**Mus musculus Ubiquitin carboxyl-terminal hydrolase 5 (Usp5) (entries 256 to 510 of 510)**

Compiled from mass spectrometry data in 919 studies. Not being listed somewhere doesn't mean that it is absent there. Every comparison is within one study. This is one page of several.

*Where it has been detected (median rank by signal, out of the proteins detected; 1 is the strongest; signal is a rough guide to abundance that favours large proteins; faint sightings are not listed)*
  GT1-7 cells | no. 680 of 3700 (1 study)
  activated T cells | no. 530 of 2300 (1 study)
  tibialis anterior muscle | no. 490 of 1900 (4 studies, 410 to 930)
  3T3-L1 adipocytes | no. 620 of 3000 (1 study)
  gastrocnemius muscle | no. 590 of 2700 (7 studies, 330 to 860)
  small mesenteric artery | no. 380 of 1100 (1 study)
  liver | no. 790 of 4600 (92 studies, middle half 620 to 980)
  mammary tumor cells | no. 610 of 2800 (2 studies, 390 to 820)
  immortalized macrophages | no. 680 of 3400 (2 studies, 630 to 730)
  tendon | no. 630 of 3000 (2 studies, 460 to 800)
  mIMCD-3 cells | no. 830 of 5100 (2 studies, 510 to 1200)
  suprachiasmatic nucleus | no. 450 of 1500 (1 study)
  tail tendon | no. 570 of 2300 (1 study)
  cardiomyocytes | no. 500 of 1800 (3 studies, 420 to 710)
  brain endothelial cells | no. 720 of 3700 (6 studies, 260 to 820)
  thoracic aorta | no. 1100 of 7900 (1 study)
  colon | no. 690 of 3300 (12 studies, middle half 540 to 940)
  peritoneal exudate cells | no. 840 of 4700 (1 study)
  Pfa1 cells | no. 780 of 4100 (1 study)
  trachea | no. 440 of 1300 (1 study)
  splenic CD4+ T cells | no. 510 of 1700 (1 study)
  mesangial cells | no. 740 of 3500 (1 study)
  kidney (Mus musculus with Mouse kidney parvovirus) | no. 580 of 2100 (1 study)
  marginal zone B cells | no. 890 of 4900 (1 study)
  splenic marginal zone B cells | no. 890 of 4900 (1 study)
  MEF cells | no. 910 of 5100 (1 study)
  alveolar type 2 cells | no. 780 of 3700 (1 study)
  monocytic MDSCs | no. 550 of 1900 (1 study)
  TtT/GF cells | no. 570 of 2000 (1 study)
  glomerular endothelial cells | no. 830 of 4000 (1 study)
  Hoxb8-derived macrophages | no. 860 of 4300 (1 study)
  Paneth cells (Mus musculus with Salmonella enterica) | no. 900 of 4600 (1 study)
  kidney medullary cells | no. 860 of 4200 (1 study)
  C2C12 myotubes | no. 810 of 3700 (4 studies, 390 to 1100)
  Paneth cells | no. 910 of 4600 (1 study)
  abscess interface (Mus musculus with Staphylococcus aureus) | no. 630 of 2200 (1 study)
  glomerulus | no. 870 of 4200 (5 studies, 520 to 1200)
  cortical GFP-negative cells | no. 850 of 3900 (2 studies, 770 to 940)
  adipose tissue | no. 1100 of 6500 (1 study)
  Hepa 1-6 cells | no. 1100 of 6100 (2 studies, 790 to 1400)
  lung tumor-derived cells | no. 580 of 1800 (1 study)
  spinal cord stem cell cultures | no. 970 of 4900 (1 study)
  jejunum | no. 930 of 4500 (4 studies, 550 to 1500)
  bone marrow-derived dendritic cells | no. 740 of 2900 (2 studies, 740 to 750)
  MIN6 cells | no. 1000 of 5600 (2 studies, 570 to 1500)
  hepatocytes | no. 880 of 3900 (5 studies, 760 to 2900)
  primary hepatocytes | no. 990 of 4900 (2 studies, 900 to 1100)
  extensor digitorum longus muscle | no. 830 of 3400 (2 studies, 470 to 1200)
  bone marrow stromal cells | no. 410 of 800 (1 study)
  colon epithelial cells | no. 990 of 4700 (5 studies, 460 to 1400)
  skin | no. 740 of 2600 (4 studies, 620 to 800)
  saliva | no. 760 of 2700 (1 study)
  intestine | no. 1100 of 6000 (4 studies, 560 to 1500)
  bone marrow-derived dendritic cells (Mus musculus with Murine coronavirus) | no. 740 of 2600 (1 study)
  pancreatic cancer organoids | no. 1100 of 5100 (1 study)
  small cell lung cancer cells | no. 1100 of 5700 (1 study)
  splenic red pulp macrophages | no. 1200 of 6400 (1 study)
  cortical projection neurons | no. 570 of 1400 (1 study)
  kidney cortex | no. 640 of 1700 (2 studies, 560 to 720)
  RAW264.7 cells (Mus musculus with Streptococcus suis) | no. 820 of 2800 (1 study)
  colon crypt stem cells | no. 620 of 1600 (1 study)
  peritoneal macrophages | no. 1300 of 6800 (1 study)
  primary myoblasts | no. 1100 of 5000 (2 studies)
  hepatoma cells | no. 1500 of 8600 (1 study)
  blood myeloid cells | no. 1200 of 6000 (1 study)
  Pfa1 embryonic fibroblasts | no. 830 of 2800 (1 study)
  hepatocellular carcinoma tumor | no. 530 of 1100 (1 study)
  RIL-175 cells | no. 700 of 1900 (1 study)
  KP-1 cells | no. 960 of 3600 (1 study)
  colonic mucus | no. 620 of 1500 (1 study)
  bone marrow-derived macrophages (Mus musculus with Mycobacterium avium) | no. 760 of 2100 (1 study)
  colon (Mus musculus with Citrobacter rodentium) | no. 1100 of 4700 (1 study)
  colon absorptive progenitor cells | no. 680 of 1600 (1 study)
  renal proximal tubule cells | no. 770 of 2000 (1 study)
  Y1 cells | no. 990 of 3400 (1 study)
  Th17 cells | no. 1200 of 4600 (2 studies, 510 to 1800)
  tear fluid | no. 630 of 1300 (2 studies, 500 to 760)
  colon epithelium (Mus musculus with Citrobacter rodentium) | no. 1400 of 6300 (1 study)
  ileum | no. 720 of 1600 (3 studies, 520 to 780)
  ear dermis | no. 830 of 2000 (1 study)
  intestinal epithelial cells | no. 1600 of 7300 (1 study)
  colon tuft cells | no. 560 of 830 (1 study)
  small intestine epithelium | no. 1300 of 4200 (2 studies, 1100 to 1500)
  intestinal smooth muscle | no. 620 of 960 (1 study)
  colon enterocytes | no. 780 of 1500 (1 study)
  ascites | no. 790 of 1500 (2 studies, 640 to 940)
  superior mesenteric artery | no. 1000 of 2400 (1 study)
  lacrimal gland | no. 820 of 1500 (1 study)
  back skin dermis | no. 1000 of 1900 (1 study)
  intestinal crypts | no. 1400 of 3800 (2 studies, 790 to 2100)
  prostate | no. 1400 of 3100 (2 studies, 1200 to 1500)
  cerebrospinal fluid | no. 1100 of 2000 (2 studies, 970 to 1300)
  cecal submucosal edema | no. 1200 of 2100 (1 study)
  type II pneumocytes | no. 1000 of 1600 (1 study)
  kidney tubules | no. 2000 of 6100 (2 studies, 1200 to 2900)
  liver-recruited macrophages | no. 2100 of 4600 (1 study)
  hippocampal graft (Homo sapiens with Mus musculus) | no. 2700 of 7600 (1 study)
  mammary xenograft tumor (Homo sapiens with Mus musculus) | no. 4800 of 8100 (1 study)

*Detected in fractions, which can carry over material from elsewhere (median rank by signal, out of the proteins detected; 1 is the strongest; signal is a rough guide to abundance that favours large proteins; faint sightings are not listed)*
  brain endothelial cells, extracellular vesicles | no. 96 of 4900 (1 study)
  embryonic fibroblasts, cytoplasm | no. 100 of 2000 (1 study)
  C2C12 cells, cytoplasm | no. 200 of 6900 (1 study)
  hippocampus, cytosol | no. 240 of 7800 (1 study)
  cerebral cortex, cytosol | no. 250 of 8200 (1 study)
  MH-S cells, extracellular vesicles | no. 190 of 4300 (1 study)
  primary myoblasts, cytoplasm | no. 180 of 3800 (1 study)
  mesothelial cells, cytosol | no. 210 of 4200 (1 study)
  cortical neuron neurites, neurites | no. 210 of 4500 (1 study)
  brain, amyloid plaques | no. 80 of 610 (1 study)
  gastrocnemius muscle, soluble fraction | no. 260 of 4300 (1 study)
  astrocytes, culture medium | no. 250 of 3400 (1 study)
  skeletal muscle, cytosol | no. 180 of 1500 (1 study)
  bone marrow, cytoplasm | no. 400 of 7300 (1 study)
  dermal microvascular endothelial cells, extracellular vesicles | no. 280 of 3300 (1 study)
  cortical cultures, culture medium (Mus musculus with Human alphaherpesvirus 1) | no. 250 of 2600 (1 study)
  heart left ventricle, soluble fraction | no. 320 of 3800 (1 study)
  cerebral cortex, synaptoneurosomes | no. 390 of 5500 (2 studies, 380 to 410)
  SCLC cells, extracellular vesicles | no. 260 of 2300 (1 study)
  small intestinal epithelial cells, cytosol | no. 380 of 4900 (1 study)
  striatum synaptosomes, synaptosomes | no. 280 of 2500 (1 study)
  brain, synaptoneurosomes | no. 370 of 4300 (1 study)
  hippocampus, soluble fraction | no. 220 of 1500 (1 study)
  hippocampus, FACS-sorted mossy fiber synaptosomes | no. 290 of 2400 (1 study)
  embryonic stem cells, nucleus | no. 380 of 4200 (1 study)
  brain, synaptic vesicles | no. 330 of 3100 (1 study)
  cortical neuron soma, soma | no. 450 of 5800 (1 study)
  bone marrow neutrophils, neutrophil extracellular traps | no. 410 of 4600 (1 study)
  MIN6 cells, culture medium | no. 200 of 1100 (1 study)
  brain, membranes | no. 370 of 3700 (4 studies, 320 to 760)
  cerebral cortex, synaptosomes | no. 500 of 6400 (2 studies, 350 to 640)
  liver, post-nuclear supernatant | no. 390 of 3800 (1 study)
  frontal cortex, synaptosomes | no. 370 of 3000 (1 study)
  cancer-associated fibroblasts, culture medium | no. 400 of 3400 (1 study)
  cortical cultures, culture medium | no. 340 of 2500 (1 study)
  cortical neurons, membranes | no. 320 of 1900 (1 study)
  brain, extracellular vesicles | no. 330 of 2100 (1 study)
  Tm1 cells, culture medium | no. 230 of 940 (1 study)
  synaptosomes | no. 360 of 2300 (2 studies, 360 to 370)
  early differentiated embryonic stem cells, chromatin | no. 490 of 4200 (1 study)
  embryonic stem cells, cytosol | no. 440 of 3300 (1 study)
  brain, pericentric heterochromatin | no. 420 of 2800 (1 study)
  embryonic fibroblasts, membranes | no. 490 of 3700 (1 study)
  heart, membranes | no. 580 of 4900 (1 study)
  9091 pancreatic cancer cells, culture medium | no. 440 of 2700 (1 study)
  bone marrow neutrophils, neutrophil extracellular traps (Mus musculus with SFTS virus) | no. 550 of 4200 (1 study)
  gonadal white adipocytes, culture medium | no. 700 of 6900 (1 study)
  spinal cord, insoluble fraction | no. 520 of 3800 (1 study)
  striatum, synaptosomes | no. 750 of 7800 (1 study)
  pancreas, soluble fraction | no. 540 of 4000 (1 study)
  inferior colliculus, synaptosome-enriched P2 fraction | no. 590 of 4700 (1 study)
  MC38 cells, culture medium | no. 360 of 1800 (1 study)
  skeletal muscle, soluble fraction | no. 480 of 3100 (1 study)
  liver, extracellular vesicles | no. 330 of 1400 (1 study)
  brain, mitochondria | no. 440 of 2400 (3 studies, 420 to 500)
  pancreatic cancer cells, culture medium | no. 480 of 2800 (1 study)
  bone marrow-derived macrophages, culture medium | no. 330 of 1200 (1 study)
  hippocampus, P2 membrane fraction | no. 520 of 2900 (1 study)
  liver, cytoplasm | no. 800 of 6600 (1 study)
  hippocampus, synaptosomes | no. 620 of 3900 (6 studies, 340 to 740)
  brain, synaptosomes | no. 420 of 1800 (1 study)
  hepatic stellate cells, cytosol | no. 560 of 3100 (1 study)
  lung, soluble fraction | no. 440 of 1900 (1 study)
  brain, nucleus | no. 570 of 3100 (1 study)
  epiblast stem cells, chromatin | no. 660 of 4000 (1 study)
  intestinal organoids, mitochondria | no. 550 of 2700 (1 study)
  embryonic stem cells, chromatin | no. 680 of 3900 (4 studies, 440 to 1100)
  retina outer nuclear layer, outer nuclear layer | no. 620 of 3200 (1 study)
  iKras PDAC cells, OOPS organic phase | no. 580 of 2600 (1 study)
  forebrain, integral membranes | no. 500 of 1900 (1 study)
  E0771 LM2 cells, plasma membrane | no. 660 of 3300 (1 study)
  8661 pancreatic cancer cells, culture medium | no. 600 of 2600 (1 study)
  stem cells, chromatin | no. 770 of 4300 (1 study)
  retina photoreceptor segments, photoreceptor segments | no. 720 of 3000 (1 study)
  iKras PDAC cells, RNA-bound proteins (OOPS interface) | no. 620 of 2200 (1 study)
  primary hepatocytes, culture medium | no. 740 of 2900 (1 study)
  brain and spinal cord, myelin | no. 920 of 4400 (1 study)
  brain microvessels, microvascular fragments | no. 1500 of 9100 (1 study)
  C2C12 cells, nucleus | no. 1200 of 5800 (1 study)
  pluripotent stem cells, chromatin | no. 1200 of 5600 (1 study)
  lung, nuclear extract | no. 1500 of 7400 (1 study)
  bone marrow, membranes | no. 1900 of 8500 (1 study)
  mesothelial cells, membranes | no. 1600 of 6000 (1 study)
  kidney, nuclear extract | no. 2100 of 7200 (1 study)

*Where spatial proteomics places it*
  cytosol | E14TG2a cells, RAW264.7 cells

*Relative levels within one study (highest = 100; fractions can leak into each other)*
  brain 100, kidney 52, liver 47
  thymus 100, spleen 61, lung 26, kidney 12
  brain pericentric heterochromatin 100, brain nucleus 57, liver nucleus 4, liver pericentric heterochromatin 3
  brain 100, liver 57, kidney 55
  brain 100, gonadal adipose tissue 69, subcutaneous white adipose tissue 64, kidney 47, down to small intestine 28
  fractions of neural stem cells: cytosol 100, whole 48, nucleus 12
  fractions of 4T1 cells: large extracellular vesicles 100, small extracellular vesicles 97, blebbisomes 69, 2800 g pellet 50, down to motile vesicles 36

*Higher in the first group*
  livers of 5-week-old HyD-LIR flox/flox mice; hepatocyte-specific HyD-LIR-Venus expression (Alb-Cre) vs HyD-LIR flox/flox control without Cre: 1.5×
  liver of LAP-tTA/tetO-MYC mice; MYC-driven hepatocellular carcinoma (MYC on) vs normal liver (MYC off): 1.9× (n=9)
  cytoplasmic fraction of livers from 3-month-old C57BL/6 mice; hepatocyte-specific Atg7 knockout vs control: 1.8×
  cytoplasmic fraction of livers from 3-month-old C57BL/6 mice; hepatocyte Atg7 knockout with p62 S351A vs control: 1.6×
  primary hepatocytes isolated from liver of adult male C57BL/6NTac mice and 2D-cultured vs liver of adult male C57BL/6NTac mice; 24 h 2D culture of primary hepatocytes vs whole liver: 2× (n=8)

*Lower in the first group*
  B cells purified from lymph nodes of adult C57BL/6 mice; anti-IgM (40 h) vs naive: 1.6× (n=3)
  B cells purified from lymph nodes of adult C57BL/6 mice; anti-IgM + anti-CD40 (40 h) vs naive: 1.5× (n=3)
  blood serum of adult male C57BL/6JCrl mice; adenine-induced chronic kidney disease vs control diet, both vehicle-treated: 1.7× (n=5)
  primary CD4+ T cells from mice transduced with an empty vector; CD3/CD28 activation for 48 h vs non-stimulated, empty vector: 1.7× (n=4)
  CD8+ T cells from wild-type mice; CD3/CD28 stimulation for 48 h vs not stimulated, Foxk1 knockout: 1.6× (n=4)
  decellularized extracellular matrix of colon from mice; DSS colitis day 80 vs healthy: 2.6× (n=5)
  EpCAM+ colonic epithelial cells sorted from distal colon of C57BL/6 mice; wild-type C. rodentium-attached cells (6 dpi) vs uninfected: 2.1× (n=3)
  EpCAM+ colonic epithelial cells sorted from distal colon of C57BL/6 mice; CRM12 C. rodentium-attached cells (6 dpi) vs uninfected: 2.4× (n=3)
  EpCAM+ colonic epithelial cells sorted from distal colon of C57BL/6 mice; C. rodentium-attached vs non-attached cells, wild-type infection at 6 dpi: 1.6× (n=3)
  EpCAM+ colonic epithelial cells sorted from distal colon of C57BL/6 mice; C. rodentium-attached vs non-attached cells, CRM12 infection at 6 dpi: 1.7× (n=3)
  mouse embryonic fibroblasts and early iPSC colonies during reprogramming with Yamanaka factors; CYLD-deficient vs wild-type, day 3 of reprogramming: 1.8× (n=3)
  mouse embryonic fibroblasts and early iPSC colonies during reprogramming with Yamanaka factors; CYLD-deficient vs wild-type, day 4 of reprogramming: 2.1× (n=3)
  conditioned Opti-MEM medium (secretome) of doxycycline-induced Cas9 mouse embryonic fibroblasts; Dmxl1 and Dmxl2 double knockout vs control sgRNA: 1.8× (n=5)
  mouse E14Tg2a embryonic stem cells; serum/LIF steady state vs 2iL ground state: 1.5× (n=3)
  gastrocnemius muscle of adult male mice; COX10 knockout vs wild type: 1.5× (n=3)
  left ventricular cardiac tissue of six-month-old mice; desmin knock-out vs wild type: 1.7× (n=5)
  cytoplasmic fraction of livers from 3-month-old C57BL/6 mice; p62 T352A knock-in vs p62 wild type, both with hepatocyte Atg7 knockout: 1.6×
  mouse NIH-3T3 fibroblasts; valinomycin with oleic acid vs valinomycin alone: 1.6× (n=3)

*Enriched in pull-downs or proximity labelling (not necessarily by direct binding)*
  Strep-Tactin pull-downs from short-term expanded primary CD4+ T cells of mice; CD5-OST pull-down vs wild-type control pull-down, not stimulated: 4.6× (n=3)
  Strep-Tactin pull-downs from short-term expanded primary CD4+ T cells of mice; CD5-OST pull-down vs wild-type control pull-down, anti-CD3 and anti-CD4 stimulation for 30 s: 6.4× (n=3)
  Strep-Tactin pull-downs from short-term expanded primary CD4+ T cells of mice; CD5-OST pull-down vs wild-type control pull-down, anti-CD3 and anti-CD4 stimulation for 120 s: 6.6× (n=3)
  Strep-Tactin pull-downs from short-term expanded primary CD4+ T cells of mice; CD5-OST pull-down vs wild-type control pull-down, anti-CD3 and anti-CD4 stimulation for 300 s: 15× (n=3)
  affinity pull-downs from cultured mouse cells; TUBA4A pull-down vs GFP alone: quantified only in TUBA4A bait (n=8)
  anti-FLAG pull-downs from formaldehyde-crosslinked doxycycline-inducible Dppa3-FLAG mouse embryonic stem cells; DPPA3-FLAG anti-FLAG pull-down vs control IgG: 2.3× (n=3)
  streptavidin pull-downs from medial forebrain bundle of adult mice with APEX2 expressed in dopaminergic neurons; APEX2 labeling vs APEX2-negative control: 3.7× (n=4)
  RIME antibody pull-downs from mouse Neuro-2a cells; anti-ARGLU1 pull-down vs IgG, both vehicle-treated: 14× (n=2)
  streptavidin pull-downs from mouse N2a cells stably expressing myc-APEX2-CCNF; APEX2-CCNF biotinylation with biotin-phenol vs without biotin-phenol: 2.3× (n=3)
  streptavidin pull-downs from plantar paw skin of adult mice fed biotin water; Advillin-Cre TurboID vs Cre-negative control, both given biotin water: 2.3× (n=9)
  streptavidin pull-downs from sternocleidomastoid muscle of biotin-injected mice; neurofascin-155-TurboID proximity labelling vs no-TurboID control: quantified only in Nfasc-TurboID (n=2)
  streptavidin pull-downs from striatum of adult mice with APEX2 expressed in dopaminergic neurons; APEX2 labeling vs APEX2-negative control: 11× (n=4)
  streptavidin pull-downs from ventral midbrain of adult mice with APEX2 expressed in dopaminergic neurons; APEX2 labeling vs APEX2-negative control: 6.3× (n=4)

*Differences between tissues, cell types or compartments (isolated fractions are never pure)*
  extracellular vesicles from mouse 4T1 breast cancer cells; MoVes vs small EVs: 2.4× lower (n=3)
  extracellular vesicles from mouse 4T1 breast cancer cells; MoVes vs large EVs: 3.3× lower (n=3)
  Mus musculus; brain capillary fraction vs whole brain lysate: 8.1× lower (n=4)
  Mus musculus; isolated brain endothelial cells vs full brain tissue: 2.9× lower (n=4)
  fractions of E14 mouse embryonic stem cells; nuclear extract vs cytosolic fraction: 4× lower (n=2)
  Mus musculus; kidney vs brain: 1.9× lower (n=2)
  Mus musculus; kidney vs brain: 1.8× lower (n=2)
  Mus musculus; liver vs brain: 2.1× lower (n=2)
  Mus musculus; liver vs brain: 1.8× lower (n=2)
  Mus musculus; lung vs kidney: 1.9× higher (n=3)
  mouse neural stem cells; nucleus vs whole cell input: 3.9× lower (n=4)
  mouse neural stem cells; nucleus vs cytosol: 8.1× lower (n=4)
  Mus musculus; epithelial cell-enriched fraction vs whole jejunum tissue: 1.8× lower (n=9)
  Mus musculus T-cell blasts; TIS vs parental cell lysate: 1.8× lower (n=3)
  Mus musculus T-cell blasts; exosomes vs parental cell lysate: 2.6× lower (n=3)
  Mus musculus T-cell blasts; exosomes vs parental cell lysate: 2.3× lower (n=3)

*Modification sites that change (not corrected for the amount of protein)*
  K20 ubiquitylation (GlyGly on lysine) (P56399): tibialis anterior muscle of adult C57BL/6 mice electroporated with plasmid; MuRF1 overexpression vs empty vector control: quantified only in MuRF1 overexpression (n=4)
  K360 ubiquitylation (GlyGly on lysine) (P56399): tibialis anterior muscle of adult C57BL/6 mice electroporated with plasmid; MuRF1 overexpression vs empty vector control: 1.8× higher (n=4)
  S751 phosphorylation (P56399): hippocampus of adult male C57BL/6N mice; pilocarpine-induced status epilepticus vs mock treatment, both 4 h after, diazepam given to both: 1.5× higher (n=4)
  S751 phosphorylation (P56399): hippocampus of adult male C57BL/6N mice; pilocarpine-induced status epilepticus vs mock treatment, both 24 h after, diazepam given to both: 1.7× higher (n=4)
  S783 phosphorylation (P56399): 3T3-L1 adipocytes differentiated in culture from fibroblasts; insulin stimulation vs no insulin, both untreated: 2.5× higher (n=4)
  S783 phosphorylation (P56399): mouse 3T3-L1 adipocytes differentiated in culture; insulin (100 nM, 10 min) vs no insulin, in control cells: 3.8× higher (n=6)
  S783 phosphorylation (P56399): mouse 3T3-L1 adipocytes differentiated in culture; insulin (100 nM, 10 min) vs no insulin, in dexamethasone-treated cells: 3.8× higher (n=4)
  S783 phosphorylation (P56399): mouse 3T3-L1 adipocytes differentiated in culture; chronic insulin vs untreated, both insulin-stimulated: 3.5× lower (n=4)
  S783 phosphorylation (P56399): mouse Ba/F3 pro-B cells expressing JAK2; JAK2 V617F vs wild-type JAK2, both untreated: quantified only in V617F untreated (n=4)
  S783 and/or S785 phosphorylation (P56399): brain (anterior left hemisphere) of mice; P301S (PS19) tauopathy model vs wild type: 1.6× lower (n=4)
  S787 phosphorylation (P56399): mouse 3T3-L1 adipocytes differentiated in culture; dexamethasone vs untreated, both unstimulated: 37× lower (n=4)
  Y849 phosphotyrosine (P56399): mouse NMuMG mammary epithelial cells stably expressing the indicated construct; Fgfr2 lacking exon 18 vs full-length Fgfr2: 1.9× higher (n=3)